Title: Phosphorylation sites after inducible DYRK1A knockdown in human U251 glioblastoma cells

DYRK1A is a proline-directed serine/threonine kinase that prefers sites with an arginine three residues upstream. Human U251 glioblastoma cells carrying a doxycycline-inducible hairpin against DYRK1A were induced for 72 h and compared with cells carrying a scrambled control hairpin that received doxycycline for the same time. Phosphopeptides were enriched from whole-cell digests and quantified by label-free mass spectrometry.

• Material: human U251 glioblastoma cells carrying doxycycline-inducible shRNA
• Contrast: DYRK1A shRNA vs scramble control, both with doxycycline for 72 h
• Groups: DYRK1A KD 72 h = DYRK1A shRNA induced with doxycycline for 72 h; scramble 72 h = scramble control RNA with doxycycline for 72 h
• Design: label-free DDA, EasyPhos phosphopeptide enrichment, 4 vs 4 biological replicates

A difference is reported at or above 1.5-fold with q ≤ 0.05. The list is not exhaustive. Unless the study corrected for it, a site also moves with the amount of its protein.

Of 12590 phosphorylation sites compared, 3 were higher and 26 lower in “DYRK1A KD 72 h” than in “scramble 72 h”.

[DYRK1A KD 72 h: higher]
FOXK2 S394 [Q01167]: 6.5-fold, 4/4 agree; H1-4/H1-3/H1-2 S36 [P10412]: 2.2-fold, 4/4 agree; NPY1R S368 [P25929]: 2.2-fold, 4/4 agree.

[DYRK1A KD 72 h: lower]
ACACA S50 [Q13085]: 13-fold, 3/3 agree; SVIL T852 [O95425]: 5.1-fold, 3/3 agree; SLC4A10/SLC4A7 S238 [Q6U841]: 4.2-fold, 4/4 agree; CTNND1 S4 [O60716]: 4.1-fold, 3/3 agree; SLK S348 [Q9H2G2]: 4.1-fold, 2/2 agree; PRKCG/PRKCA T514 [P05129]: 3.7-fold, 4/4 agree; SLC4A7 S403 [Q9Y6M7]: 3.5-fold, 4/4 agree; MAP1A S1288 [P78559]: 2.9-fold, 4/4 agree; MAP1A S2252 [P78559]: 2.7-fold, 4/4 agree; EPN1 T470 [Q9Y6I3]: 2.7-fold, 4/4 agree; SLC4A7 S84 [Q9Y6M7]: 2.6-fold, 4/4 agree; DCLK1 S36 [O15075]: 2.6-fold, 4/4 agree; FRMD4A S694 [Q9P2Q2]: 2.6-fold, 4/4 agree; GPR39 S396 [O43194]: 2.6-fold, 4/4 agree; CTNND1 T98 [O60716]: 2.6-fold, 3/3 agree; WDR13 S70 and/or S74 [Q9H1Z4]: 2.5-fold, 4/4 agree; DCLK1 S32 [O15075]: 2.5-fold, 4/4 agree; MAP1A S2256 [P78559]: 2.4-fold, 4/4 agree; TSC22D4 S62 [Q9Y3Q8]: 2.3-fold, 4/4 agree; FNBP1 S299 [Q96RU3]: 2.2-fold, 4/4 agree; TRIO S2508 [O75962]: 2.1-fold, 4/4 agree; AKT1S1 T246 [Q96B36]: 2.1-fold, 4/4 agree; FNBP1 S296 [Q96RU3]: 2.1-fold, 4/4 agree; TRIO S2455 [O75962]: 2-fold, 4/4 agree; MAP1A S2022 [P78559]: 1.8-fold, 4/4 agree; PEAK1 S568 [Q9H792]: 1.7-fold, 4/4 agree.

Most changed sites fall rather than rise, as expected from losing a kinase. Several proteins lose phosphorylation at more than one site, including MAP1A, CTNND1, DCLK1, SLC4A7 and FNBP1. A site change can reflect a change in the protein's amount as well as in its phosphorylation.